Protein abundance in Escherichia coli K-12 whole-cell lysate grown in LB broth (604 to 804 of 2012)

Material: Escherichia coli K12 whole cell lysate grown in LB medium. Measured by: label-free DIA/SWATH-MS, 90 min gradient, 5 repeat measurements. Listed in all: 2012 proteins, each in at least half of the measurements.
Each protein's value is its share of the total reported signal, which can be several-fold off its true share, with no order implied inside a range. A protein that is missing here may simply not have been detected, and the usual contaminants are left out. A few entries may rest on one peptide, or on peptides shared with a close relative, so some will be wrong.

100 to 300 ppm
gene_name	description
acrB	Multidrug efflux pump subunit AcrB
acuI	Probable acrylyl-CoA reductase AcuI
allR	HTH-type transcriptional repressor AllR
argG	Argininosuccinate synthase
aroB	3-dehydroquinate synthase
aroD	3-dehydroquinate dehydratase
atpC	ATP synthase epsilon chain
azoR	FMN-dependent NADH:quinone oxidoreductase
bamD	Outer membrane protein assembly factor BamD
betB	Betaine aldehyde dehydrogenase
bglX	Periplasmic beta-glucosidase
btuB	Vitamin B12 transporter BtuB
btuE	Thioredoxin/glutathione peroxidase BtuE
chrR	Quinone reductase
cmk	Cytidylate kinase
cnoX	Chaperedoxin
coaBC	Coenzyme A biosynthesis bifunctional protein CoaBC
cpxR	Transcriptional regulatory protein CpxR
creA	Protein CreA
csrA	Carbon storage regulator
cueO	Multicopper oxidase CueO
cydB	Cytochrome bd-I ubiquinol oxidase subunit 2
cysE	Serine acetyltransferase
cysI	Sulfite reductase [NADPH] hemoprotein beta-component
damX	Cell division protein DamX
dapB	4-hydroxy-tetrahydrodipicolinate reductase
darP	Dual-action ribosomal maturation protein DarP
dcp	Dipeptidyl carboxypeptidase
dcuA	C4-dicarboxylate transporter DcuA
dcyD	D-cysteine desulfhydrase
def	Peptide deformylase
dhaK	PEP-dependent dihydroxyacetone kinase, dihydroxyacetone-binding subunit DhaK
dnaN	Beta sliding clamp
dsbA	Thiol:disulfide interchange protein DsbA
ecnB	Entericidin B
elbB	Glyoxalase ElbB
era	GTPase Era
fabD	Malonyl CoA-acyl carrier protein transacylase
fadA	3-ketoacyl-CoA thiolase FadA
fadB	Fatty acid oxidation complex subunit alpha
fdoH	Formate dehydrogenase-O iron-sulfur subunit
fdx	2Fe-2S ferredoxin
frdA	Fumarate reductase flavoprotein subunit
frdB	Fumarate reductase iron-sulfur subunit
frsA	Esterase FrsA
fruA	PTS system fructose-specific EIIB'BC component
fruK	1-phosphofructokinase
ftsY	Signal recognition particle receptor FtsY
galE	UDP-glucose 4-epimerase
galK	Galactokinase
glk	Glucokinase
glnH	Glutamine-binding periplasmic protein
gloA	Lactoylglutathione lyase
gloC	Hydroxyacylglutathione hydrolase GloC
gpsA	Glycerol-3-phosphate dehydrogenase [NAD(P)+]
gshB	Glutathione synthetase
hemY	Protein HemY
hisA	1-(5-phosphoribosyl)-5-[(5-phosphoribosylamino)methylideneamino] imidazole-4-carboxamide isomerase
hisB	Histidine biosynthesis bifunctional protein HisB
hisF	Imidazole glycerol phosphate synthase subunit HisF
hisH	Imidazole glycerol phosphate synthase subunit HisH
hpf	Ribosome hibernation promoting factor
hscA	Chaperone protein HscA
iadA	Isoaspartyl dipeptidase
ilvE	Branched-chain-amino-acid aminotransferase
ivy	Inhibitor of vertebrate lysozyme
kdsB	3-deoxy-manno-octulosonate cytidylyltransferase
lexA	LexA repressor
lipA	Lipoyl synthase
lpoA	Penicillin-binding protein activator LpoA
lptA	Lipopolysaccharide export system protein LptA
lptB	Lipopolysaccharide export system ATP-binding protein LptB
lpxA	Acyl-[acyl-carrier-protein]--UDP-N-acetylglucosamine O-acyltransferase
lysR	Transcriptional activator protein LysR
malE	Maltose/maltodextrin-binding periplasmic protein
malK	Maltose/maltodextrin import ATP-binding protein MalK
mlaD	Intermembrane phospholipid transport system binding protein MlaD
mnmA	tRNA-specific 2-thiouridylase MnmA
moeA	Molybdopterin molybdenumtransferase
msbA	ATP-dependent lipid A-core flippase
msrC	Free methionine-R-sulfoxide reductase
msyB	Acidic protein MsyB
mtlA	PTS system mannitol-specific EIICBA component
mtlD	Mannitol-1-phosphate 5-dehydrogenase
mukB	Chromosome partition protein MukB
murC	UDP-N-acetylmuramate--L-alanine ligase
nfsA	Oxygen-insensitive NADPH nitroreductase
nlpD	Murein hydrolase activator NlpD
obgE	GTPase ObgE/CgtA
ompW	Outer membrane protein W
orn	Oligoribonuclease
oxyR	DNA-binding transcriptional dual regulator OxyR
parC	DNA topoisomerase 4 subunit A
pflA	Pyruvate formate-lyase 1-activating enzyme
plsB	Glycerol-3-phosphate acyltransferase
polA	DNA polymerase I
ppk	Polyphosphate kinase
prfC	Peptide chain release factor RF3
prmB	Ribosomal protein uL3 glutamine methyltransferase
proA	Gamma-glutamyl phosphate reductase
proB	Glutamate 5-kinase
proXp-y	Multifunctional Ser/Thr-tRNA deacylase ProXp-y
psd	Phosphatidylserine decarboxylase proenzyme
pth	Peptidyl-tRNA hydrolase
ptsG	PTS system glucose-specific EIICB component
ptsN	Nitrogen regulatory protein
purN	Phosphoribosylglycinamide formyltransferase
pyrE	Orotate phosphoribosyltransferase
pyrF	Orotidine 5'-phosphate decarboxylase
qorA	Quinone oxidoreductase 1
rapZ	RNase adapter protein RapZ
rlmB	23S rRNA (guanosine-2'-O-)-methyltransferase RlmB
rnc	Ribonuclease 3
rnr	Ribonuclease R
rodZ	Cytoskeleton protein RodZ
roxA	Ribosomal protein uL16 3-hydroxylase
rpoS	RNA polymerase sigma factor RpoS
rsmH	Ribosomal RNA small subunit methyltransferase H
rstA	Transcriptional regulatory protein RstA
secG	Protein-export membrane protein SecG
seqA	Negative modulator of initiation of replication
slyA	Transcriptional regulator SlyA
smpB	SsrA-binding protein
sodC	Superoxide dismutase [Cu-Zn]
sohB	Probable protease SohB
speE	Polyamine aminopropyltransferase
tesB	Acyl-CoA thioesterase 2
thrA	Bifunctional aspartokinase/homoserine dehydrogenase 1
topA	DNA topoisomerase 1
treC	Trehalose-6-phosphate hydrolase
trmB	tRNA (guanine-N(7)-)-methyltransferase
trmJ	tRNA (cytidine/uridine-2'-O-)-methyltransferase TrmJ
trpR	Trp operon repressor
trxB	Thioredoxin reductase
ugpB	sn-glycerol-3-phosphate-binding periplasmic protein UgpB
ushA	Protein UshA
uxuA	Mannonate dehydratase
wbbI	Beta-1,6-galactofuranosyltransferase WbbI
xseB	Exodeoxyribonuclease 7 small subunit
xthA	Exodeoxyribonuclease III
yagU	Inner membrane protein YagU
yajL	Protein/nucleic acid deglycase 3
yajO	1-deoxyxylulose-5-phosphate synthase YajO
ybcJ	Putative RNA-binding protein YbcJ
ybiT	Probable ATP-binding protein YbiT
yccJ	Uncharacterized protein YccJ
ycdY	Chaperone protein YcdY
ychN	Protein YchN
yciK	Uncharacterized oxidoreductase YciK
yciN	Protein YciN
yciO	Uncharacterized protein YciO
ydcH	Uncharacterized protein YdcH
yedD	Uncharacterized lipoprotein YedD
yeeN	Probable transcriptional regulatory protein YeeN
yfcE	Phosphodiesterase YfcE
yfcZ	UPF0381 protein YfcZ
yfeX	Dye-decolorizing peroxidase YfeX
yggX	Probable Fe(2+)-trafficking protein
yhfA	Protein YhfA
yhgF	Protein YhgF
yieP	Uncharacterized HTH-type transcriptional regulator YieP
yiiM	Protein YiiM
yjbR	Uncharacterized protein YjbR
yncE	Uncharacterized protein YncE
yqhD	NADPH-dependent aldehyde reductase YqhD
ytfP	Gamma-glutamylcyclotransferase family protein YtfP
ytfQ	Galactofuranose-binding protein YtfQ
zapD	Cell division protein ZapD

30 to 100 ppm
gene_name	protein_name
bepA	Beta-barrel assembly-enhancing protease
ddlB	D-alanine--D-alanine ligase B
deoC	Deoxyribose-phosphate aldolase
dsbC	Thiol:disulfide interchange protein DsbC
fmt	Methionyl-tRNA formyltransferase
ftsA	Cell division protein FtsA
glgB	1,4-alpha-glucan branching enzyme GlgB
gph	Phosphoglycolate phosphatase
gshA	Glutamate--cysteine ligase
gstB	Glutathione S-transferase GstB
ispA	Farnesyl diphosphate synthase
lptD	LPS-assembly protein LptD
menB	1,4-dihydroxy-2-naphthoyl-CoA synthase
murQ	N-acetylmuramic acid 6-phosphate etherase
nagD	Ribonucleotide monophosphatase NagD
nupC	Nucleoside permease NupC
pal	Peptidoglycan-associated lipoprotein
pdxJ	Pyridoxine 5'-phosphate synthase
pstB	Phosphate import ATP-binding protein PstB
pxpC	5-oxoprolinase subunit C
rmf	Ribosome modulation factor
rob	Right origin-binding protein
rsmJ	Ribosomal RNA small subunit methyltransferase J
rsuA	Ribosomal small subunit pseudouridine synthase A
tldD	Metalloprotease TldD
ucpA	Oxidoreductase UcpA
wecG	UDP-N-acetyl-D-mannosaminuronic acid transferase
yciI	Protein YciI
yebY	Uncharacterized protein YebY
yfdH	Prophage bactoprenol glucosyl transferase homolog
yggN	Uncharacterized protein YggN
yiaF	Uncharacterized protein YiaF
yigI	Medium/long-chain acyl-CoA thioesterase YigI